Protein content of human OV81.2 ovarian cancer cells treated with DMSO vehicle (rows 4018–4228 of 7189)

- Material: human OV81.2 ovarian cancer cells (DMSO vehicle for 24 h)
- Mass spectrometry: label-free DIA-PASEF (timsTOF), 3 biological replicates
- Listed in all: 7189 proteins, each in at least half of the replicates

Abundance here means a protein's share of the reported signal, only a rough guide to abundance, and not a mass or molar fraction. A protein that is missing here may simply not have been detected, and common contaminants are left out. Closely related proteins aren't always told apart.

FHIP2A (FHF complex subunit HOOK interacting protein 2A): 31 ppm; ALDH4A1 (Delta-1-pyrroline-5-carboxylate dehydrogenase, mitochondrial): 31 ppm; MFSD5 (Molybdate-anion transporter): 31 ppm; NR2C1 (Nuclear receptor subfamily 2 group C member 1): 31 ppm; YRDC (Threonylcarbamoyl-AMP synthase): 31 ppm; PBRM1 (Protein polybromo-1): 31 ppm; FDX2 (Ferredoxin-2, mitochondrial): 31 ppm; MCUR1 (Mitochondrial calcium uniporter regulator 1): 31 ppm; MYO1E (Unconventional myosin-Ie): 31 ppm; AKT2 (RAC-beta serine/threonine-protein kinase): 31 ppm; CRIP2 (Cysteine-rich protein 2): 31 ppm; MRI1 (Methylthioribose-1-phosphate isomerase): 31 ppm; DHODH (Dihydroorotate dehydrogenase (quinone), mitochondrial): 31 ppm; ZNF830 (Zinc finger protein 830): 31 ppm; STK39 (STE20/SPS1-related proline-alanine-rich protein kinase): 31 ppm; KHDC4 (KH homology domain-containing protein 4): 31 ppm; PRKCA (Protein kinase C alpha type): 31 ppm; GPR89A/GPR89B (Golgi pH regulator A): 31 ppm; CKB (Creatine kinase B-type): 31 ppm.
SLC27A2 (Long-chain fatty acid transport protein 2): 31 ppm; RPAP1 (RNA polymerase II-associated protein 1): 31 ppm; ATG7 (Ubiquitin-like modifier-activating enzyme ATG7): 31 ppm; RAD23A (UV excision repair protein RAD23 homolog A): 31 ppm; LSM14B (Protein LSM14 homolog B): 31 ppm; DNAJC10 (DnaJ homolog subfamily C member 10): 31 ppm; KDM3A (Lysine-specific demethylase 3A): 31 ppm; FGF2 (Fibroblast growth factor 2): 31 ppm; MTMR1 (Phosphatidylinositol-3-phosphate phosphatase MTMR1): 31 ppm; PUS10 (tRNA pseudouridine synthase Pus10): 31 ppm; TRIM3 (Tripartite motif-containing protein 3): 31 ppm; TRIQK (Triple QxxK/R motif-containing protein): 30 ppm; TCF25 (Ribosome quality control complex subunit TCF25): 30 ppm; SMARCB1 (SWI/SNF-related matrix-associated actin-dependent regulator of chromatin subfamily B member 1): 30 ppm; KIN (DNA/RNA-binding protein KIN17): 30 ppm; CD59 (CD59 glycoprotein): 30 ppm; ATG12 (Ubiquitin-like protein ATG12): 30 ppm; HLA-C (HLA class I histocompatibility antigen, C alpha chain): 30 ppm; POGLUT1 (Protein O-glucosyltransferase 1): 30 ppm.
PIN4 (Peptidyl-prolyl cis-trans isomerase NIMA-interacting 4): 30 ppm; ITGA5 (Integrin alpha-5): 30 ppm; USP12 (Ubiquitin carboxyl-terminal hydrolase 12): 30 ppm; PIP4P1 (Type 1 phosphatidylinositol 4,5-bisphosphate 4-phosphatase): 30 ppm; MKLN1 (Muskelin): 30 ppm; VCPIP1 (Deubiquitinating protein VCPIP1): 30 ppm; DNAJC19 (Mitochondrial import inner membrane translocase subunit TIM14): 30 ppm; BLOC1S5 (Biogenesis of lysosome-related organelles complex 1 subunit 5): 30 ppm; REXO2 (Oligoribonuclease, mitochondrial): 30 ppm; CADM4 (Cell adhesion molecule 4): 30 ppm; TGS1 (Trimethylguanosine synthase): 30 ppm; DDHD1 (Phospholipase DDHD1): 30 ppm; SMARCAL1 (SWI/SNF-related matrix-associated actin-dependent regulator of chromatin subfamily A-like protein 1): 30 ppm; RTF1 (RNA polymerase-associated protein RTF1 homolog): 30 ppm; ARAP1 (Arf-GAP with Rho-GAP domain, ANK repeat and PH domain-containing protein 1): 30 ppm; ITPR3 (Inositol 1,4,5-trisphosphate-gated calcium channel ITPR3): 30 ppm; SSR3 (Translocon-associated protein subunit gamma): 30 ppm; PEX16 (Peroxisomal membrane protein PEX16): 30 ppm; ALDH6A1 (Methylmalonate-semialdehyde/malonate-semialdehyde dehydrogenase [acylating], mitochondrial): 30 ppm.
RAB34 (Ras-related protein Rab-34): 30 ppm; STK3 (Serine/threonine-protein kinase 3): 30 ppm; RAB6D/RAB6C (Ras-related protein Rab-6D): 30 ppm; TRMT5 (tRNA (guanine(37)-N(1))-methyltransferase): 30 ppm; PLBD2 (Putative phospholipase B-like 2): 30 ppm; NSUN4 (5-cytosine rRNA methyltransferase NSUN4): 30 ppm; NDRG2 (Protein NDRG2): 30 ppm; ZC3H4 (Zinc finger CCCH domain-containing protein 4): 30 ppm; LAMA1 (Laminin subunit alpha-1): 30 ppm; SEZ6L2 (Seizure 6-like protein 2): 30 ppm; ARFGEF3 (Brefeldin A-inhibited guanine nucleotide-exchange protein 3): 30 ppm; PCLAF (PCNA-associated factor): 30 ppm; KIAA2013 (Uncharacterized protein KIAA2013): 30 ppm; LAMB2 (Laminin subunit beta-2): 30 ppm; TIMM21 (Mitochondrial import inner membrane translocase subunit Tim21): 30 ppm; TRIM32 (E3 ubiquitin-protein ligase TRIM32): 30 ppm; RMND1 (Required for meiotic nuclear division protein 1 homolog): 30 ppm; UBE2J1 (Ubiquitin-conjugating enzyme E2 J1): 30 ppm; FADD (FAS-associated death domain protein): 30 ppm.
AMD1 (S-adenosylmethionine decarboxylase proenzyme): 30 ppm; BRCA2 (Breast cancer type 2 susceptibility protein): 30 ppm; FXN (Frataxin, mitochondrial): 30 ppm; KDM5C (Lysine-specific demethylase 5C): 30 ppm; DNAJB12 (DnaJ homolog subfamily B member 12): 30 ppm; MTHFS (5-formyltetrahydrofolate cyclo-ligase): 30 ppm; GPSM2 (G-protein-signaling modulator 2): 30 ppm; SMC5 (Structural maintenance of chromosomes protein 5): 30 ppm; ACTN3 (Alpha-actinin-3): 30 ppm; WWP2 (NEDD4-like E3 ubiquitin-protein ligase WWP2): 30 ppm; WDR44 (WD repeat-containing protein 44): 30 ppm; GNB4 (Guanine nucleotide-binding protein subunit beta-4): 30 ppm; COA4 (Cytochrome c oxidase assembly factor 4 homolog, mitochondrial): 30 ppm; INTS8 (Integrator complex subunit 8): 30 ppm; CBX4 (E3 SUMO-protein ligase CBX4): 30 ppm; EMC2 (ER membrane protein complex subunit 2): 30 ppm; TRIP4 (Activating signal cointegrator 1): 30 ppm; ADO (2-aminoethanethiol dioxygenase): 30 ppm; AMDHD2 (N-acetylglucosamine-6-phosphate deacetylase): 30 ppm.
INTS4 (Integrator complex subunit 4): 30 ppm; ZFYVE19 (Abscission/NoCut checkpoint regulator): 30 ppm; RAB19 (Ras-related protein Rab-19): 30 ppm; QRSL1 (Glutamyl-tRNA(Gln) amidotransferase subunit A, mitochondrial): 30 ppm; TUBGCP4 (Gamma-tubulin complex component 4): 30 ppm; SCAF1 (Splicing factor, arginine/serine-rich 19): 30 ppm; TDP1 (Tyrosyl-DNA phosphodiesterase 1): 30 ppm; PDXP (Chronophin): 30 ppm; USP54 (Ubiquitin carboxyl-terminal hydrolase 54): 30 ppm; MPP2 (MAGUK p55 subfamily member 2): 30 ppm; INPP4B (Inositol polyphosphate 4-phosphatase type II): 29 ppm; DIAPH2 (Protein diaphanous homolog 2): 29 ppm; CCDC97 (Coiled-coil domain-containing protein 97): 29 ppm; PTPN12 (Tyrosine-protein phosphatase non-receptor type 12): 29 ppm; SYPL1 (Synaptophysin-like protein 1): 29 ppm; BAIAP2 (BAR/IMD domain-containing adapter protein 2): 29 ppm; CBX8 (Chromobox protein homolog 8): 29 ppm; DCXR (L-xylulose reductase): 29 ppm; ERG28 (Ergosterol biosynthetic protein 28 homolog): 29 ppm.
HEBP2 (Heme-binding protein 2): 29 ppm; GPR107 (Protein GPR107): 29 ppm; SETD7 (Histone-lysine N-methyltransferase SETD7): 29 ppm; DDHD2 (Triacylglycerol hydrolase DDHD2): 29 ppm; DPH5 (Diphthine methyl ester synthase): 29 ppm; HTRA2 (Serine protease HTRA2, mitochondrial): 29 ppm; MGA (MAX gene-associated protein): 29 ppm; CUL5 (Cullin-5): 29 ppm; COX18 (Cytochrome c oxidase assembly protein COX18, mitochondrial): 29 ppm; PPP4R3B (Serine/threonine-protein phosphatase 4 regulatory subunit 3B): 29 ppm; SCYL3 (Protein-associating with the carboxyl-terminal domain of ezrin): 29 ppm; ZMYM4 (Zinc finger MYM-type protein 4): 29 ppm; TRIAP1 (TP53-regulated inhibitor of apoptosis 1): 29 ppm; BSDC1 (BSD domain-containing protein 1): 29 ppm; VPS72 (Vacuolar protein sorting-associated protein 72 homolog): 29 ppm; MT-ND1 (NADH-ubiquinone oxidoreductase chain 1): 29 ppm; KAT7 (Histone acetyltransferase KAT7): 29 ppm; PPM1A (Protein phosphatase 1A): 29 ppm; RAC3 (Ras-related C3 botulinum toxin substrate 3): 29 ppm.
PANX1 (Pannexin-1): 29 ppm; FAM204A (Protein FAM204A): 29 ppm; GTF2H4 (General transcription factor IIH subunit 4): 29 ppm; LRRC8E (Volume-regulated anion channel subunit LRRC8E): 29 ppm; FBXL15 (F-box/LRR-repeat protein 15): 29 ppm; PPP1R12C (Protein phosphatase 1 regulatory subunit 12C): 29 ppm; ARHGAP35 (Rho GTPase-activating protein 35): 29 ppm; AKAP1 (A-kinase anchor protein 1, mitochondrial): 29 ppm; LARP7 (La-related protein 7): 29 ppm; CAMKK2 (Calcium/calmodulin-dependent protein kinase kinase 2): 29 ppm; CCNL1 (Cyclin-L1): 29 ppm; RASA3 (Ras GTPase-activating protein 3): 29 ppm; SMPD2 (Sphingomyelin phosphodiesterase 2): 29 ppm; Q6ZSR9 (Uncharacterized protein FLJ45252): 29 ppm; TGIF1 (Homeobox protein TGIF1): 29 ppm; P3H4 (Endoplasmic reticulum protein SC65): 29 ppm; GDAP2 (Ganglioside-induced differentiation-associated protein 2): 29 ppm; SLC12A4 (Solute carrier family 12 member 4): 29 ppm; TUT7 (Terminal uridylyltransferase 7): 29 ppm.
PRPSAP1 (Phosphoribosyl pyrophosphate synthase-associated protein 1): 29 ppm; CARMIL1 (F-actin-uncapping protein LRRC16A): 29 ppm; ANAPC10 (Anaphase-promoting complex subunit 10): 29 ppm; MCRIP1 (Mapk-regulated corepressor-interacting protein 1): 29 ppm; RAD51 (DNA repair protein RAD51 homolog 1): 29 ppm; PARD3 (Partitioning defective 3 homolog): 29 ppm; ACP2 (Lysosomal acid phosphatase): 29 ppm; REPS1 (RalBP1-associated Eps domain-containing protein 1): 29 ppm; MLLT10 (Protein AF-10): 29 ppm; PTGFRN (Prostaglandin F2 receptor negative regulator): 29 ppm; ADAM17 (Disintegrin and metalloproteinase domain-containing protein 17): 29 ppm; NUDT4 (Diphosphoinositol polyphosphate phosphohydrolase 2): 29 ppm; NRF1 (Nuclear respiratory factor 1): 29 ppm; SPICE1 (Spindle and centriole-associated protein 1): 29 ppm; EFR3B (Protein EFR3 homolog B): 29 ppm; DEGS1 (Sphingolipid delta(4)-desaturase DES1): 29 ppm; NCEH1 (Neutral cholesterol ester hydrolase 1): 29 ppm; TUBB1 (Tubulin beta-1 chain): 29 ppm; DPAGT1 (UDP-N-acetylglucosamine--dolichyl-phosphate N-acetylglucosaminephosphotransferase): 29 ppm.
GOLGA5 (Golgin subfamily A member 5): 29 ppm; RAPGEF6 (Rap guanine nucleotide exchange factor 6): 29 ppm; PHKA1 (Phosphorylase b kinase regulatory subunit alpha, skeletal muscle isoform): 29 ppm; TMEM160 (Transmembrane protein 160): 29 ppm; FAM20B (Glycosaminoglycan xylosylkinase): 29 ppm; VPS52 (Vacuolar protein sorting-associated protein 52 homolog): 29 ppm; MTMR9 (Myotubularin-related protein 9): 29 ppm; OGFOD3 (2-oxoglutarate and iron-dependent oxygenase domain-containing protein 3): 29 ppm; MAGT1 (Dolichyl-diphosphooligosaccharide--protein glycosyltransferase subunit MAGT1): 29 ppm; UPP1 (Uridine phosphorylase 1): 29 ppm; RPTOR (Regulatory-associated protein of mTOR): 29 ppm; FBXO30 (F-box only protein 30): 29 ppm; GABARAP (Gamma-aminobutyric acid receptor-associated protein): 29 ppm; SEMA3C (Semaphorin-3C): 29 ppm; RTN4IP1 (NAD(P)H oxidoreductase RTN4IP1, mitochondrial): 29 ppm; HMGN2 (Non-histone chromosomal protein HMG-17): 29 ppm; LNPK (Endoplasmic reticulum junction formation protein lunapark): 28 ppm; CBLL1 (E3 ubiquitin-protein ligase Hakai): 28 ppm; PPIP5K2 (Inositol hexakisphosphate and diphosphoinositol-pentakisphosphate kinase 2): 28 ppm.
THOC7 (THO complex subunit 7): 28 ppm; RMC1 (Regulator of MON1-CCZ1 complex): 28 ppm; CCNH (Cyclin-H): 28 ppm; NDE1 (Nuclear distribution protein nudE homolog 1): 28 ppm; ST7 (Suppressor of tumorigenicity 7 protein): 28 ppm; OTUD7B (OTU domain-containing protein 7B): 28 ppm; DSG2 (Desmoglein-2): 28 ppm; MCM3AP (Germinal-center associated nuclear protein): 28 ppm; EXOG (Nuclease EXOG, mitochondrial): 28 ppm; HSBP1 (Heat shock factor-binding protein 1): 28 ppm; GPATCH4 (G patch domain-containing protein 4): 28 ppm; ILRUN (Protein ILRUN): 28 ppm; SETDB1 (Histone-lysine N-methyltransferase SETDB1): 28 ppm; COG2 (Conserved oligomeric Golgi complex subunit 2): 28 ppm; LRP10 (Low-density lipoprotein receptor-related protein 10): 28 ppm; SPOUT1 (28S rRNA (uridine-N(3))-methyltransferase): 28 ppm; C11orf54 (Ester hydrolase C11orf54): 28 ppm; USP3 (Ubiquitin carboxyl-terminal hydrolase 3): 28 ppm; POLE2 (DNA polymerase epsilon subunit 2): 28 ppm.
RABL3 (Rab-like protein 3): 28 ppm; LLGL2 (LLGL scribble cell polarity complex component 2): 28 ppm.